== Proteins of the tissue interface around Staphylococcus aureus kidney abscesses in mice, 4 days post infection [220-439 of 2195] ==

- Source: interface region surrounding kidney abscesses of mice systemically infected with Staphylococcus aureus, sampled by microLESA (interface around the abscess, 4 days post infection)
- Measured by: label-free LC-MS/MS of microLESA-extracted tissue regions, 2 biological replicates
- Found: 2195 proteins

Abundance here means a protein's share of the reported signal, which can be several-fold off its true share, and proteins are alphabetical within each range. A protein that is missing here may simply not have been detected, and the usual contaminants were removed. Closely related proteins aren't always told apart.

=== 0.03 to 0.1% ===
gene,protein name
Acaa2,"3-ketoacyl-CoA thiolase, mitochondrial"
Acadl,"Long-chain specific acyl-CoA dehydrogenase, mitochondrial"
Acat1,"Acetyl-CoA acetyltransferase, mitochondrial"
Acsm2,"Acyl-coenzyme A synthetase ACSM2, mitochondrial"
Actn1,Alpha-actinin-1
Actr3,Actin-related protein 3
Acy3,N-acyl-aromatic-L-amino acid amidohydrolase (carboxylate-forming)
Akr1b1,Aldo-keto reductase family 1 member B1
Aldh1l1,Cytosolic 10-formyltetrahydrofolate dehydrogenase
Alyref,THO complex subunit 4
Anxa6,Annexin A6
Apcs,Serum amyloid P-component
Arhgdib,Rho GDP-dissociation inhibitor 2
Arpc4,Actin-related protein 2/3 complex subunit 4
Atp1b1,Sodium/potassium-transporting ATPase subunit beta-1
Atp6v1b2,"V-type proton ATPase subunit B, brain isoform"
Atp6v1e1,V-type proton ATPase subunit E 1
Atp6v1g1,V-type proton ATPase subunit G 1
Ca2,Carbonic anhydrase 2
Calm3/Calm2/Calm1,Calmodulin-3
Capza1,F-actin-capping protein subunit alpha-1
Cbx3,Chromobox protein homolog 3
Cct5,T-complex protein 1 subunit epsilon
Cfb,Complement factor B
Chchd3,MICOS complex subunit Mic19
Chmp4b,Charged multivesicular body protein 4b
Cltc,Clathrin heavy chain 1
Cmpk1,UMP-CMP kinase
Copa,Coatomer subunit alpha
Cox4i1,"Cytochrome c oxidase subunit 4 isoform 1, mitochondrial"
Cox5b,"Cytochrome c oxidase subunit 5B, mitochondrial"
Cryz,Quinone oxidoreductase
Cstb,Cystatin-B
Ctsd,Cathepsin D
Cttn,Src substrate cortactin
Cyb5a,Cytochrome b5
Ddx5,Probable ATP-dependent RNA helicase DDX5
Dync1h1,Cytoplasmic dynein 1 heavy chain 1
Eef1g,Elongation factor 1-gamma
Eif4a1,Eukaryotic initiation factor 4A-I
Eif4b,Eukaryotic translation initiation factor 4B
Eif5a,Eukaryotic translation initiation factor 5A-1
Fbl,rRNA 2'-O-methyltransferase fibrillarin
Fbp1,"Fructose-1,6-bisphosphatase 1"
Fh,"Fumarate hydratase, mitochondrial"
Fkbp1a,Peptidyl-prolyl cis-trans isomerase FKBP1A
Gda,Guanine deaminase
Gdi2,Rab GDP dissociation inhibitor beta
Got2,"Aspartate aminotransferase, mitochondrial"
Gstm1,Glutathione S-transferase Mu 1
Hdgf,Hepatoma-derived growth factor
Hdlbp,Vigilin
Hint1,Adenosine 5'-monophosphoramidase HINT1
Hmgb1,High mobility group protein B1
Hnrnpc,Heterogeneous nuclear ribonucleoproteins C1/C2
Hnrnph1,Heterogeneous nuclear ribonucleoprotein H
Hspb1,Heat shock protein beta-1
Hspg2,Basement membrane-specific heparan sulfate proteoglycan core protein
Idh1,Isocitrate dehydrogenase [NADP] cytoplasmic
Idh2,"Isocitrate dehydrogenase [NADP], mitochondrial"
Ighm,Immunoglobulin heavy constant mu
Itgb1,Integrin beta-1
Lad1,Ladinin-1
Lasp1,LIM and SH3 domain protein 1
Lbr,Delta(14)-sterol reductase LBR
Lsp1,Lymphocyte-specific protein 1
Lta4h,Leukotriene A-4 hydrolase
Macroh2a1,Core histone macro-H2A.1
Marcks,Myristoylated alanine-rich C-kinase substrate
Mpo,Myeloperoxidase
Mthfd1,"C-1-tetrahydrofolate synthase, cytoplasmic"
Mtpn,Myotrophin
Myh11,Myosin-11
Nampt,Nicotinamide phosphoribosyltransferase
Ndufs4,"NADH dehydrogenase [ubiquinone] iron-sulfur protein 4, mitochondrial"
Nherf2,Na(+)/H(+) exchange regulatory cofactor NHE-RF2
Nipbl,Nipped-B-like protein
Nsdhl,"Sterol-4-alpha-carboxylate 3-dehydrogenase, decarboxylating"
Nsfl1c,NSFL1 cofactor p47
Orm1,Alpha-1-acid glycoprotein 1
Pabpc1,Polyadenylate-binding protein 1
Pak2,Serine/threonine-protein kinase PAK 2
Pdap1,28 kDa heat- and acid-stable phosphoprotein
Pdcd6ip,Programmed cell death 6-interacting protein
Pebp1,Phosphatidylethanolamine-binding protein 1
Plg,Plasminogen
Ppib,Peptidyl-prolyl cis-trans isomerase B
Prdx2,Peroxiredoxin-2
Prdx4,Peroxiredoxin-4
Prdx6,Peroxiredoxin-6
Prkcsh,Glucosidase 2 subunit beta
Psme1,Proteasome activator complex subunit 1
Ptbp1,Polypyrimidine tract-binding protein 1
Ptpn6,Tyrosine-protein phosphatase non-receptor type 6
Pygl,"Glycogen phosphorylase, liver form"
Rab14,Ras-related protein Rab-14
Rab7a,Ras-related protein Rab-7a
Rac2,Ras-related C3 botulinum toxin substrate 2
Ran,GTP-binding nuclear protein Ran
Rdx,Radixin
Rpl11,Large ribosomal subunit protein uL5
Rpl13a,Large ribosomal subunit protein uL13
Rpl15,Large ribosomal subunit protein eL15
Rpl26,Large ribosomal subunit protein uL24
Rpl27,Large ribosomal subunit protein eL27
Rpl31,Large ribosomal subunit protein eL31
Rpl34,Large ribosomal subunit protein eL34
Rpl8,Large ribosomal subunit protein uL2
Rplp0,Large ribosomal subunit protein uL10
Rps11,Small ribosomal subunit protein uS17
Rps25,Small ribosomal subunit protein eS25
Rps27a/Uba52/Ubb/…,Ubiquitin-ribosomal protein eS31 fusion protein
Rps27l,Small ribosomal subunit protein eS27-like
Sdha,"Succinate dehydrogenase [ubiquinone] flavoprotein subunit, mitochondrial"
Sec61b,Protein transport protein Sec61 subunit beta
Sfn,14-3-3 protein sigma
Snd1,Staphylococcal nuclease domain-containing protein 1
Stip1,Stress-induced-phosphoprotein 1
Stmn1,Stathmin
Tagln,Transgelin
Tpd52,Tumor protein D52
Tpr,Nucleoprotein TPR
Tuba4a,Tubulin alpha-4A chain
Tufm,"Elongation factor Tu, mitochondrial"
Uqcrb,Cytochrome b-c1 complex subunit 7
Uqcrc2,"Cytochrome b-c1 complex subunit 2, mitochondrial"
Vars1,Valine--tRNA ligase

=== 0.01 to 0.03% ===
gene,protein name,matched species
Abhd14b,Putative protein-lysine deacylase ABHD14B,Mus musculus
Acox1,Peroxisomal acyl-coenzyme A oxidase 1,Mus musculus
ACR79_12595,MAP domain-containing protein,Staphylococcus aureus
Adk,Adenosine kinase,Mus musculus
Aldh4a1,"Delta-1-pyrroline-5-carboxylate dehydrogenase, mitochondrial",Mus musculus
Anp32a,Acidic leucine-rich nuclear phosphoprotein 32 family member A,Mus musculus
Anxa3,Annexin A3,Mus musculus
Apobr,Apolipoprotein B receptor,Mus musculus
Apoe,Apolipoprotein E,Mus musculus
Atp5f1c,"ATP synthase F(1) complex subunit gamma, mitochondrial",Mus musculus
Atp5pb,"ATP synthase peripheral stalk subunit b, mitochondrial",Mus musculus
Atp5po,"ATP synthase peripheral stalk subunit OSCP, mitochondrial",Mus musculus
Atp6v1a,V-type proton ATPase catalytic subunit A,Mus musculus
Blvra,Biliverdin reductase A,Mus musculus
Canx,Calnexin,Mus musculus
Capza2,F-actin-capping protein subunit alpha-2,Mus musculus
Cbr1,Carbonyl reductase [NADPH] 1,Mus musculus
Cct4,T-complex protein 1 subunit delta,Mus musculus
Cltb,Clathrin light chain B,Mus musculus
Cox5a,"Cytochrome c oxidase subunit 5A, mitochondrial",Mus musculus
Ctnna1,Catenin alpha-1,Mus musculus
Dab2,Disabled homolog 2,Mus musculus
Ddx21,Nucleolar RNA helicase 2,Mus musculus
Ddx3x/D1Pas1,ATP-dependent RNA helicase DDX3X,Mus musculus
Dpysl2,Dihydropyrimidinase-related protein 2,Mus musculus
Eci1,"Enoyl-CoA delta isomerase 1, mitochondrial",Mus musculus
Efhd2,EF-hand domain-containing protein D2,Mus musculus
Eif3a,Eukaryotic translation initiation factor 3 subunit A,Mus musculus
Eif6,Eukaryotic translation initiation factor 6,Mus musculus
Erp29,Endoplasmic reticulum resident protein 29,Mus musculus
Esd,S-formylglutathione hydrolase,Mus musculus
G6pdx,Glucose-6-phosphate 1-dehydrogenase X,Mus musculus
Gpd1,"Glycerol-3-phosphate dehydrogenase [NAD(+)], cytoplasmic",Mus musculus
Gpx1,Glutathione peroxidase 1,Mus musculus
Gstp1,Glutathione S-transferase P 1,Mus musculus
Hao2,2-Hydroxyacid oxidase 2,Mus musculus
Hibadh,"3-hydroxyisobutyrate dehydrogenase, mitochondrial",Mus musculus
Hk1,Hexokinase-1,Mus musculus
Hk3,Hexokinase-3,Mus musculus
Hnrnpf,Heterogeneous nuclear ribonucleoprotein F,Mus musculus
Hsd17b4,Peroxisomal multifunctional enzyme type 2,Mus musculus
Hspa4,Heat shock 70 kDa protein 4,Mus musculus
Hyou1,Hypoxia up-regulated protein 1,Mus musculus
Idh3a,"Isocitrate dehydrogenase [NAD] subunit alpha, mitochondrial",Mus musculus
Ifi211,Interferon-activable protein 211,Mus musculus
Kars1,Lysine--tRNA ligase,Mus musculus
Keg1,Glycine N-acyltransferase-like protein Keg1,Mus musculus
Kif5b,Kinesin-1 heavy chain,Mus musculus
Krt18,"Keratin, type I cytoskeletal 18",Mus musculus
Lap3,Cytosol aminopeptidase,Mus musculus
Lrrfip1,Leucine-rich repeat flightless-interacting protein 1,Mus musculus
Luc7l2,Putative RNA-binding protein Luc7-like 2,Mus musculus
Marcksl1,MARCKS-related protein,Mus musculus
Msra,Mitochondrial peptide methionine sulfoxide reductase,Mus musculus
Myl3/Myl1,Myosin light chain 3,Mus musculus
Ndufb3,NADH dehydrogenase [ubiquinone] 1 beta subcomplex subunit 3,Mus musculus
Nucb1,Nucleobindin-1,Mus musculus
Park7,Parkinson disease protein 7 homolog,Mus musculus
Parva,Alpha-parvin,Mus musculus
Pdlim5,PDZ and LIM domain protein 5,Mus musculus
Pdzk1,Na(+)/H(+) exchange regulatory cofactor NHE-RF3,Mus musculus
Ppp1ca,Serine/threonine-protein phosphatase PP1-alpha catalytic subunit,Mus musculus
Psma1,Proteasome subunit alpha type-1,Mus musculus
Psma7,Proteasome subunit alpha type-7,Mus musculus
Rack1,Small ribosomal subunit protein RACK1,Mus musculus
Rida,2-iminobutanoate/2-iminopropanoate deaminase,Mus musculus
Rnh1,Ribonuclease inhibitor,Mus musculus
Rpl21,Large ribosomal subunit protein eL21,Mus musculus
Rpl27a,Large ribosomal subunit protein uL15,Mus musculus
Rps13,Small ribosomal subunit protein uS15,Mus musculus
Rps16,Small ribosomal subunit protein uS9,Mus musculus
Rps27,Small ribosomal subunit protein eS27,Mus musculus
S100g,Protein S100-G,Mus musculus
Saa2,Serum amyloid A-2 protein,Mus musculus
Sarnp,SAP domain-containing ribonucleoprotein,Mus musculus
Septin2,Septin-2,Mus musculus
Serbp1,SERPINE1 mRNA-binding protein 1,Mus musculus
Set,Protein SET,Mus musculus
Sf3b1,Splicing factor 3B subunit 1,Mus musculus
Skp1,S-phase kinase-associated protein 1,Mus musculus
Slc25a5,ADP/ATP translocase 2,Mus musculus
Snrpd2,Small nuclear ribonucleoprotein Sm D2,Mus musculus
Snx5,Sorting nexin-5,Mus musculus
Sod2,"Superoxide dismutase [Mn], mitochondrial",Mus musculus
Srsf1,Serine/arginine-rich splicing factor 1,Mus musculus
Srsf3,Serine/arginine-rich splicing factor 3,Mus musculus
Stat1,Signal transducer and activator of transcription 1,Mus musculus
Sumo2,Small ubiquitin-related modifier 2,Mus musculus
Syncrip,Heterogeneous nuclear ribonucleoprotein Q,Mus musculus
Tkfc,Triokinase/FMN cyclase,Mus musculus
Tpm2,Tropomyosin beta chain,Mus musculus
Ube2v1,Ubiquitin-conjugating enzyme E2 variant 1,Mus musculus
Uqcrc1,"Cytochrome b-c1 complex subunit 1, mitochondrial",Mus musculus